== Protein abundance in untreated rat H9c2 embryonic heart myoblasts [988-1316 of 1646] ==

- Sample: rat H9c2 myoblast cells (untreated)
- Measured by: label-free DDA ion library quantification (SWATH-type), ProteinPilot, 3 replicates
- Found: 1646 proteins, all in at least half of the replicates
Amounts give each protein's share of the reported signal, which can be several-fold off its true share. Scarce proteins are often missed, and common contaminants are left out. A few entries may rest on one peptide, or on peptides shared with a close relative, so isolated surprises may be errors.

988. Memo1 – Protein MEMO1 — 63 ppm
989. Rbms1 – RNA-binding motif, single-stranded-interacting protein 1 — 63 ppm
990. Idi1 – Isopentenyl-diphosphate Delta-isomerase 1 — 63 ppm
991. Ak1 – Adenylate kinase isoenzyme 1 — 63 ppm
992. Ftl1 – Ferritin light chain 1 — 63 ppm
993. Vac14 – Protein VAC14 homolog — 62 ppm
994. Septin8 – Septin-8 — 62 ppm
995. Ssu72 – RNA polymerase II subunit A C-terminal domain phosphatase SSU72 — 62 ppm
996. Ptgfrn – Prostaglandin F2 receptor negative regulator — 62 ppm
997. Atg3 – Ubiquitin-like-conjugating enzyme ATG3 — 62 ppm
998. Ehd3 – EH domain-containing protein 3 — 62 ppm
999. Brox – BRO1 domain-containing protein BROX — 61 ppm
1000. Tpt1 – Translationally-controlled tumor protein — 61 ppm
1001. Trim3 – Tripartite motif-containing protein 3 — 61 ppm
1002. Creld2 – Protein disulfide isomerase Creld2 — 61 ppm
1003. Dlgap4 – Disks large-associated protein 4 — 61 ppm
1004. Ube2i – SUMO-conjugating enzyme UBC9 — 61 ppm
1005. Mme – Neprilysin — 61 ppm
1006. Yap1 – Transcriptional coactivator YAP1 — 60 ppm
1007. Luzp1 – Leucine zipper protein 1 — 60 ppm
1008. Pdcd10 – Programmed cell death protein 10 — 60 ppm
1009. Sugt1 – Protein SGT1 homolog — 60 ppm
1010. Kank2 – KN motif and ankyrin repeat domain-containing protein 2 — 60 ppm
1011. Crkl – Crk-like protein — 60 ppm
1012. Lamtor1 – Ragulator complex protein LAMTOR1 — 60 ppm
1013. Ccdc22 – Coiled-coil domain-containing protein 22 — 60 ppm
1014. Prdx4 – Peroxiredoxin-4 — 59 ppm
1015. Copg2 – Coatomer subunit gamma-2 — 59 ppm
1016. Fen1 – Flap endonuclease 1 — 59 ppm
1017. Nol3 – Nucleolar protein 3 — 59 ppm
1018. Psme2 – Proteasome activator complex subunit 2 — 59 ppm
1019. Macf1 – Microtubule-actin cross-linking factor 1 — 58 ppm
1020. Selenof – Selenoprotein F — 58 ppm
1021. Efhd2 – EF-hand domain-containing protein D2 — 58 ppm
1022. Mogs – Mannosyl-oligosaccharide glucosidase — 58 ppm
1023. Dek – Protein DEK — 58 ppm
1024. Atp5me – ATP synthase F(0) complex subunit e, mitochondrial — 57 ppm
1025. Nploc4 – Nuclear protein localization protein 4 homolog — 57 ppm
1026. Col12a1 – Collagen alpha-1(XII) chain — 57 ppm
1027. Slc6a6 – Sodium- and chloride-dependent taurine transporter — 57 ppm
1028. Pdia5 – Protein disulfide-isomerase A5 — 56 ppm
1029. Smc3 – Structural maintenance of chromosomes protein 3 — 56 ppm
1030. Wasl – Actin nucleation-promoting factor WASL — 56 ppm
1031. Aard – Alanine- and arginine-rich domain-containing protein — 56 ppm
1032. Fam98a – Protein FAM98A — 56 ppm
1033. Ddx39a – ATP-dependent RNA helicase DDX39A — 56 ppm
1034. Pdcl3 – Phosducin-like protein 3 — 55 ppm
1035. Ugt1a6 – UDP-glucuronosyltransferase 1A6 — 55 ppm
1036. Ddx46 – Probable ATP-dependent RNA helicase DDX46 — 55 ppm
1037. Cirbp – Cold-inducible RNA-binding protein — 55 ppm
1038. Cyp1b1 – Cytochrome P450 1B1 — 55 ppm
1039. P3h4 – Endoplasmic reticulum protein SC65 — 54 ppm
1040. Gps1 – COP9 signalosome complex subunit 1 — 54 ppm
1041. Stat3 – Signal transducer and activator of transcription 3 — 54 ppm
1042. Stxbp1 – Syntaxin-binding protein 1 — 54 ppm
1043. Cul3 – Cullin-3 — 54 ppm
1044. Arfip1 – Arfaptin-1 — 54 ppm
1045. Far1 – Fatty acyl-CoA reductase 1 — 53 ppm
1046. Casp3 – Caspase-3 — 53 ppm
1047. Atp1b3 – Sodium/potassium-transporting ATPase subunit beta-3 — 53 ppm
1048. Rab1b – Ras-related protein Rab-1B — 53 ppm
1049. Stk39 – STE20/SPS1-related proline-alanine-rich protein kinase — 53 ppm
1050. Pofut1 – GDP-fucose protein O-fucosyltransferase 1 — 53 ppm
1051. Csnk2b – Casein kinase II subunit beta — 53 ppm
1052. Ciapin1 – Anamorsin — 53 ppm
1053. Rab18 – Ras-related protein Rab-18 — 53 ppm
1054. Agpat4 – 1-acyl-sn-glycerol-3-phosphate acyltransferase delta — 52 ppm
1055. Retsat – All-trans-retinol 13,14-reductase — 52 ppm
1056. Puf60 – Poly(U)-binding-splicing factor PUF60 — 52 ppm
1057. Rps27l – Small ribosomal subunit protein eS27-like — 52 ppm
1058. Acadm – Medium-chain specific acyl-CoA dehydrogenase, mitochondrial — 52 ppm
1059. Pgrmc2 – Membrane-associated progesterone receptor component 2 — 51 ppm
1060. Lypla2 – Acyl-protein thioesterase 2 — 51 ppm
1061. Arl1 – ADP-ribosylation factor-like protein 1 — 51 ppm
1062. Tmco1 – Calcium load-activated calcium channel — 51 ppm
1063. Slc25a20 – Mitochondrial carnitine/acylcarnitine carrier protein — 51 ppm
1064. Atp6v1c1 – V-type proton ATPase subunit C 1 — 51 ppm
1065. Ogt – UDP-N-acetylglucosamine--peptide N-acetylglucosaminyltransferase 110 kDa subunit — 51 ppm
1066. Atad1 – Outer mitochondrial transmembrane helix translocase — 50 ppm
1067. Hdgfl2 – Hepatoma-derived growth factor-related protein 2 — 50 ppm
1068. Ctbp1 – C-terminal-binding protein 1 — 50 ppm
1069. B2m – Beta-2-microglobulin — 50 ppm
1070. Nckap1 – Nck-associated protein 1 — 50 ppm
1071. Pigu – GPI-anchor transamidase component PIGU — 49 ppm
1072. Sfxn1 – Sideroflexin-1 — 49 ppm
1073. Pmpcb – Mitochondrial-processing peptidase subunit beta — 49 ppm
1074. Cyb5a – Cytochrome b5 — 49 ppm
1075. Tmed3 – Transmembrane emp24 domain-containing protein 3 — 49 ppm
1076. Ilf2 – Interleukin enhancer-binding factor 2 — 49 ppm
1077. Nudcd2 – NudC domain-containing protein 2 — 49 ppm
1078. Nit1 – Deaminated glutathione amidase — 48 ppm
1079. Abcf1 – ATP-binding cassette sub-family F member 1 — 48 ppm
1080. Gsk3b – Glycogen synthase kinase-3 beta — 48 ppm
1081. Samm50 – Sorting and assembly machinery component 50 homolog — 48 ppm
1082. Ndufa10 – NADH dehydrogenase [ubiquinone] 1 alpha subcomplex subunit 10, mitochondrial — 48 ppm
1083. Cpne1 – Copine-1 — 48 ppm
1084. Grpel1 – GrpE protein homolog 1, mitochondrial — 47 ppm
1085. Dhfr – Dihydrofolate reductase — 46 ppm
1086. Camk1 – Calcium/calmodulin-dependent protein kinase type 1 — 46 ppm
1087. Map1s – Microtubule-associated protein 1S — 46 ppm
1088. Nae1 – NEDD8-activating enzyme E1 regulatory subunit — 46 ppm
1089. Jpt1 – Jupiter microtubule associated homolog 1 — 46 ppm
1090. Ncald – Neurocalcin-delta — 46 ppm
1091. Ina – Alpha-internexin — 46 ppm
1092. Asl – Argininosuccinate lyase — 46 ppm
1093. Galm – Galactose mutarotase — 46 ppm
1094. Cd151 – CD151 antigen — 46 ppm
1095. Rnmt – mRNA cap guanine-N(7) methyltransferase — 45 ppm
1096. Mapk8ip3 – C-Jun-amino-terminal kinase-interacting protein 3 — 45 ppm
1097. Tmem109 – Voltage-gated monoatomic cation channel TMEM109 — 45 ppm
1098. Cds2 – Phosphatidate cytidylyltransferase 2 — 45 ppm
1099. Ufl1 – E3 UFM1-protein ligase 1 — 45 ppm
1100. Rabep2 – Rab GTPase-binding effector protein 2 — 45 ppm
1101. Mcam – Cell surface glycoprotein MUC18 — 45 ppm
1102. Cdk4 – Cyclin-dependent kinase 4 — 45 ppm
1103. Cd47 – Leukocyte surface antigen CD47 — 44 ppm
1104. Vti1b – Vesicle transport through interaction with t-SNAREs homolog 1B — 44 ppm
1105. Ptpn1 – Tyrosine-protein phosphatase non-receptor type 1 — 44 ppm
1106. Nradd – Death domain-containing membrane protein NRADD — 44 ppm
1107. Mapk14 – Mitogen-activated protein kinase 14 — 44 ppm
1108. Cyb5b – Cytochrome b5 type B — 44 ppm
1109. Elp1 – Elongator complex protein 1 — 44 ppm
1110. Ncstn – Nicastrin — 44 ppm
1111. Ermp1 – Endoplasmic reticulum metallopeptidase 1 — 44 ppm
1112. Dynlrb1 – Dynein light chain roadblock-type 1 — 43 ppm
1113. Fmr1 – Fragile X messenger ribonucleoprotein 1 — 43 ppm
1114. P4ha3 – Prolyl 4-hydroxylase subunit alpha-3 — 43 ppm
1115. Lbr – Delta(14)-sterol reductase LBR — 43 ppm
1116. Uchl3 – Ubiquitin carboxyl-terminal hydrolase isozyme L3 — 43 ppm
1117. Cops3 – COP9 signalosome complex subunit 3 — 43 ppm
1118. Mcfd2 – Multiple coagulation factor deficiency protein 2 homolog — 43 ppm
1119. Snap23 – Synaptosomal-associated protein 23 — 42 ppm
1120. Sirt2 – NAD-dependent protein deacetylase sirtuin-2 — 42 ppm
1121. Slc38a2 – Sodium-coupled neutral amino acid symporter 2 — 42 ppm
1122. Pycr2 – Pyrroline-5-carboxylate reductase 2 — 42 ppm
1123. Prrc2a – Protein PRRC2A — 41 ppm
1124. Aarsd1 – Alanyl-tRNA editing protein Aarsd1 — 41 ppm
1125. Ncs1 – Neuronal calcium sensor 1 — 41 ppm
1126. U2af1l4 – Splicing factor U2AF 26 kDa subunit — 41 ppm
1127. Banf1 – Barrier-to-autointegration factor — 41 ppm
1128. Grb2 – Growth factor receptor-bound protein 2 — 40 ppm
1129. Plgrkt – Plasminogen receptor (KT) — 40 ppm
1130. Krtcap2 – Dolichyl-diphosphooligosaccharide--protein glycosyltransferase subunit KCP2 — 40 ppm
1131. Pgp – Glycerol-3-phosphate phosphatase — 40 ppm
1132. Cap2 – Adenylyl cyclase-associated protein 2 — 40 ppm
1133. Dohh – Deoxyhypusine hydroxylase — 40 ppm
1134. Ufd1 – Ubiquitin recognition factor in ER-associated degradation protein 1 — 40 ppm
1135. Tmbim6 – Bax inhibitor 1 — 40 ppm
1136. Pfn3 – Profilin-3 — 40 ppm
1137. Fbl – rRNA 2'-O-methyltransferase fibrillarin — 40 ppm
1138. Vps28 – Vacuolar protein sorting-associated protein 28 homolog — 40 ppm
1139. Tmem33 – Transmembrane protein 33 — 40 ppm
1140. Prrc1 – Protein PRRC1 — 40 ppm
1141. Tpp1 – Tripeptidyl-peptidase 1 — 39 ppm
1142. Gnaq – Guanine nucleotide-binding protein G(q) subunit alpha — 39 ppm
1143. Acaa2 – 3-ketoacyl-CoA thiolase, mitochondrial — 39 ppm
1144. Thoc5 – THO complex subunit 5 homolog — 39 ppm
1145. Pdgfrb – Platelet-derived growth factor receptor beta — 39 ppm
1146. Sccpdh – Saccharopine dehydrogenase-like oxidoreductase — 39 ppm
1147. Anp32e – Acidic leucine-rich nuclear phosphoprotein 32 family member E — 38 ppm
1148. Galns – N-acetylgalactosamine-6-sulfatase — 38 ppm
1149. Adk – Adenosine kinase — 38 ppm
1150. Blvra – Biliverdin reductase A — 38 ppm
1151. Ddah1 – N(G),N(G)-dimethylarginine dimethylaminohydrolase 1 — 38 ppm
1152. Yme1l1 – ATP-dependent zinc metalloprotease YME1L1 — 38 ppm
1153. Strn3 – Striatin-3 — 38 ppm
1154. Wdr26 – WD repeat-containing protein 26 — 37 ppm
1155. Mob4 – MOB-like protein phocein — 37 ppm
1156. Galk2 – N-acetylgalactosamine kinase — 37 ppm
1157. Stk24 – Serine/threonine-protein kinase 24 — 37 ppm
1158. Asrgl1 – Isoaspartyl peptidase/L-asparaginase — 37 ppm
1159. Dapk3 – Death-associated protein kinase 3 — 37 ppm
1160. Lipa – Lysosomal acid lipase/cholesteryl ester hydrolase — 37 ppm
1161. Slc30a7 – Zinc transporter 7 — 37 ppm
1162. Ccdc47 – PAT complex subunit CCDC47 — 36 ppm
1163. Faf2 – FAS-associated factor 2 — 36 ppm
1164. Pgap1 – GPI inositol-deacylase — 36 ppm
1165. Rab35 – Ras-related protein Rab-35 — 36 ppm
1166. Pxn – Paxillin — 36 ppm
1167. Nop58 – Nucleolar protein 58 — 36 ppm
1168. Jagn1 – Protein jagunal homolog 1 — 36 ppm
1169. Gss – Glutathione synthetase — 36 ppm
1170. Nceh1 – Neutral cholesterol ester hydrolase 1 — 36 ppm
1171. Pspc1 – Paraspeckle component 1 — 35 ppm
1172. Timm9 – Mitochondrial import inner membrane translocase subunit Tim9 — 35 ppm
1173. Armc10 – Armadillo repeat-containing protein 10 — 35 ppm
1174. Cd81 – CD81 antigen — 35 ppm
1175. Ndufs2 – NADH dehydrogenase [ubiquinone] iron-sulfur protein 2, mitochondrial — 35 ppm
1176. Itga7 – Integrin alpha-7 — 35 ppm
1177. Carm1 – Histone-arginine methyltransferase CARM1 — 34 ppm
1178. Cdc5l – Cell division cycle 5-like protein — 34 ppm
1179. Mat2b – Methionine adenosyltransferase 2 subunit beta — 34 ppm
1180. Tpmt – Thiopurine S-methyltransferase — 34 ppm
1181. Fam162a – Protein FAM162A — 34 ppm
1182. Sf3a2 – Splicing factor 3A subunit 2 — 34 ppm
1183. Nup155 – Nuclear pore complex protein Nup155 — 34 ppm
1184. Abhd12 – Lysophosphatidylserine lipase ABHD12 — 34 ppm
1185. Dr1 – Protein Dr1 — 33 ppm
1186. Stoml2 – Stomatin-like protein 2, mitochondrial — 33 ppm
1187. Lmf2 – Lipase maturation factor 2 — 33 ppm
1188. Tomm22 – Mitochondrial import receptor subunit TOM22 homolog — 33 ppm
1189. Scyl1 – N-terminal kinase-like protein — 33 ppm
1190. Man2a1 – Alpha-mannosidase 2 — 33 ppm
1191. Gmppa – Mannose-1-phosphate guanylyltransferase regulatory subunit alpha — 33 ppm
1192. Wdr77 – Methylosome protein WDR77 — 32 ppm
1193. Tmed9 – Transmembrane emp24 domain-containing protein 9 — 32 ppm
1194. Ppp4r1 – Serine/threonine-protein phosphatase 4 regulatory subunit 1 — 32 ppm
1195. Nup98 – Nuclear pore complex protein Nup98-Nup96 — 32 ppm
1196. Ppp4c – Serine/threonine-protein phosphatase 4 catalytic subunit — 32 ppm
1197. Src – Proto-oncogene tyrosine-protein kinase Src — 32 ppm
1198. Lancl1 – Glutathione S-transferase LANCL1 — 32 ppm
1199. Lgmn – Legumain — 32 ppm
1200. Synpo2 – Synaptopodin-2 — 31 ppm
1201. Pelp1 – Proline-, glutamic acid- and leucine-rich protein 1 — 31 ppm
1202. Vps35l – VPS35 endosomal protein-sorting factor-like — 31 ppm
1203. Ralb – Ras-related protein Ral-B — 31 ppm
1204. Dnajc3 – DnaJ homolog subfamily C member 3 — 31 ppm
1205. Wipi2 – WD repeat domain phosphoinositide-interacting protein 2 — 31 ppm
1206. Hk2 – Hexokinase-2 — 31 ppm
1207. Bet1l – BET1-like protein — 31 ppm
1208. Tecr – Very-long-chain enoyl-CoA reductase — 31 ppm
1209. Klhl41 – Kelch-like protein 41 — 31 ppm
1210. Atp5mf – ATP synthase F(0) complex subunit f, mitochondrial — 31 ppm
1211. Tmem254 – Transmembrane protein 254 — 31 ppm
1212. Pycr3 – Pyrroline-5-carboxylate reductase 3 — 31 ppm
1213. Hnrnpc – Heterogeneous nuclear ribonucleoprotein C — 30 ppm
1214. Ppp1r14b – Protein phosphatase 1 regulatory subunit 14B — 30 ppm
1215. Cdc26 – Anaphase-promoting complex subunit CDC26 — 30 ppm
1216. Timm8a – Mitochondrial import inner membrane translocase subunit Tim8 A — 30 ppm
1217. Renbp – N-acylglucosamine 2-epimerase — 30 ppm
1218. Asah1 – Acid ceramidase — 30 ppm
1219. Pmpca – Mitochondrial-processing peptidase subunit alpha — 30 ppm
1220. Clip2 – CAP-Gly domain-containing linker protein 2 — 30 ppm
1221. Hdgfl3 – Hepatoma-derived growth factor-related protein 3 — 29 ppm
1222. Tmem126a – Transmembrane protein 126A — 29 ppm
1223. Top1 – DNA topoisomerase 1 — 29 ppm
1224. Ap3m1 – AP-3 complex subunit mu-1 — 29 ppm
1225. Plscr3 – Phospholipid scramblase 3 — 29 ppm
1226. Nit2 – Omega-amidase NIT2 — 29 ppm
1227. Commd5 – COMM domain-containing protein 5 — 29 ppm
1228. Yipf5 – Protein YIPF5 — 28 ppm
1229. Mgat2 – Alpha-1,6-mannosyl-glycoprotein 2-beta-N-acetylglucosaminyltransferase — 28 ppm
1230. Trip12 – E3 ubiquitin-protein ligase TRIP12 — 28 ppm
1231. Acox1 – Peroxisomal acyl-coenzyme A oxidase 1 — 28 ppm
1232. Tuba3a – Tubulin alpha-3 chain — 28 ppm
1233. Bpnt2 – Golgi-resident adenosine 3',5'-bisphosphate 3'-phosphatase — 28 ppm
1234. Gfm1 – Elongation factor G, mitochondrial — 28 ppm
1235. Icam1 – Intercellular adhesion molecule 1 — 28 ppm
1236. Smarce1 – SWI/SNF-related matrix-associated actin-dependent regulator of chromatin subfamily E member 1 — 28 ppm
1237. Epha7 – Ephrin type-A receptor 7 — 28 ppm
1238. Cops2 – COP9 signalosome complex subunit 2 — 28 ppm
1239. Csnk1a1 – Casein kinase I isoform alpha — 27 ppm
1240. Mat1a – S-adenosylmethionine synthase isoform type-1 — 27 ppm
1241. Ptk2 – Focal adhesion kinase 1 — 27 ppm
1242. Preb – Guanine nucleotide-exchange factor SEC12 — 27 ppm
1243. P80349 – Fuctinin-3 — 27 ppm
1244. Q505I4 – UPF0235 protein C15orf40 homolog — 27 ppm
1245. Ptbp3 – Polypyrimidine tract-binding protein 3 — 26 ppm
1246. Spg21 – Maspardin — 26 ppm
1247. Nagk – N-acetyl-D-glucosamine kinase — 26 ppm
1248. Dynll2 – Dynein light chain 2, cytoplasmic — 26 ppm
1249. Gstt2 – Glutathione S-transferase theta-2 — 26 ppm
1250. Zc3h15 – Zinc finger CCCH domain-containing protein 15 — 26 ppm
1251. Mta1 – Metastasis-associated protein MTA1 — 26 ppm
1252. Dnajc8 – DnaJ homolog subfamily C member 8 — 26 ppm
1253. Rnpc3 – RNA-binding region-containing protein 3 — 25 ppm
1254. Dhrs7b – Dehydrogenase/reductase SDR family member 7B — 25 ppm
1255. Gsto1 – Glutathione S-transferase omega-1 — 25 ppm
1256. Ptdss1 – Phosphatidylserine synthase 1 — 25 ppm
1257. Acsl3 – Fatty acid CoA ligase Acsl3 — 25 ppm
1258. Stam2 – Signal transducing adapter molecule 2 — 25 ppm
1259. Kif3c – Kinesin-like protein KIF3C — 25 ppm
1260. Atp6ap1 – V-type proton ATPase subunit S1 — 25 ppm
1261. Erlin2 – Erlin-2 — 25 ppm
1262. Fau – Small ribosomal subunit protein eS30 — 25 ppm
1263. Ric8a – Chaperone Ric-8A — 24 ppm
1264. Sumo1 – Small ubiquitin-related modifier 1 — 24 ppm
1265. Hmox2 – Heme oxygenase 2 — 24 ppm
1266. Akt1 – RAC-alpha serine/threonine-protein kinase — 24 ppm
1267. Nup153 – Nuclear pore complex protein Nup153 — 24 ppm
1268. Fahd2a – Oxaloacetate tautomerase Fahd2a, mitochondrial — 24 ppm
1269. Mavs – Mitochondrial antiviral-signaling protein — 24 ppm
1270. Aldh6a1 – Methylmalonate-semialdehyde/malonate-semialdehyde dehydrogenase [acylating], mitochondrial — 24 ppm
1271. Pde4d – 3',5'-cyclic-AMP phosphodiesterase 4D — 24 ppm
1272. Cavin4 – Caveolae-associated protein 4 — 24 ppm
1273. Kdelr1 – ER lumen protein-retaining receptor 1 — 24 ppm
1274. Usp15 – Ubiquitin carboxyl-terminal hydrolase 15 — 24 ppm
1275. Galnt1 – Polypeptide N-acetylgalactosaminyltransferase 1 — 24 ppm
1276. Aacs – Acetoacetyl-CoA synthetase — 24 ppm
1277. Scoc – Short coiled-coil protein — 24 ppm
1278. Parp1 – Poly [ADP-ribose] polymerase 1 — 23 ppm
1279. Rnf2 – E3 ubiquitin-protein ligase RING2 — 23 ppm
1280. Wdr5 – WD repeat-containing protein 5 — 23 ppm
1281. Ap1b1 – AP-1 complex subunit beta-1 — 23 ppm
1282. Thg1l – Probable tRNA(His) guanylyltransferase — 23 ppm
1283. Rraga – Ras-related GTP-binding protein A — 23 ppm
1284. Emc3 – ER membrane protein complex subunit 3 — 23 ppm
1285. Actg2 – Actin, gamma-enteric smooth muscle — 23 ppm
1286. Dcaf8 – DDB1- and CUL4-associated factor 8 — 23 ppm
1287. Gsta6 – Glutathione S-transferase A6 — 23 ppm
1288. Cr1l – Complement component receptor 1-like protein — 23 ppm
1289. Tmsb10 – Thymosin beta-10 — 22 ppm
1290. Mccc2 – Methylcrotonoyl-CoA carboxylase beta chain, mitochondrial — 22 ppm
1291. Mrc2 – C-type mannose receptor 2 — 22 ppm
1292. Gtf2a1 – Transcription initiation factor IIA subunit 1 — 22 ppm
1293. Slc12a4 – Solute carrier family 12 member 4 — 22 ppm
1294. Ctsl – Procathepsin L — 22 ppm
1295. Zw10 – Centromere/kinetochore protein zw10 homolog — 22 ppm
1296. Nup35 – Nucleoporin NUP35 — 22 ppm
1297. Sqle – Squalene monooxygenase — 22 ppm
1298. Srsf6 – Serine/arginine-rich splicing factor 6 — 22 ppm
1299. Erc1 – ELKS/Rab6-interacting/CAST family member 1 — 21 ppm
1300. Carnmt1 – Carnosine N-methyltransferase — 21 ppm
1301. Gnl3 – Guanine nucleotide-binding protein-like 3 — 21 ppm
1302. Pgam5 – Serine/threonine-protein phosphatase PGAM5, mitochondrial — 21 ppm
1303. Ccdc50 – Coiled-coil domain-containing protein 50 — 21 ppm
1304. Rad50 – DNA repair protein RAD50 — 21 ppm
1305. Eif2b3 – Translation initiation factor eIF2B subunit gamma — 21 ppm
1306. Wnk1 – Serine/threonine-protein kinase WNK1 — 21 ppm
1307. Tsc22d1 – TSC22 domain family protein 1 — 21 ppm
1308. Hmga1 – High mobility group protein HMG-I/HMG-Y — 21 ppm
1309. Scamp1 – Secretory carrier-associated membrane protein 1 — 21 ppm
1310. Fkbp8 – Peptidyl-prolyl cis-trans isomerase FKBP8 — 21 ppm
1311. Hsbp1 – Heat shock factor-binding protein 1 — 21 ppm
1312. Lamp2 – Lysosome-associated membrane glycoprotein 2 — 21 ppm
1313. Acap2 – Arf-GAP with coiled-coil, ANK repeat and PH domain-containing protein 2 — 21 ppm
1314. Hbs1l – HBS1-like protein — 21 ppm
1315. Rbm3 – RNA-binding protein 3 — 21 ppm
1316. Gtf2a2 – Transcription initiation factor IIA subunit 2 — 21 ppm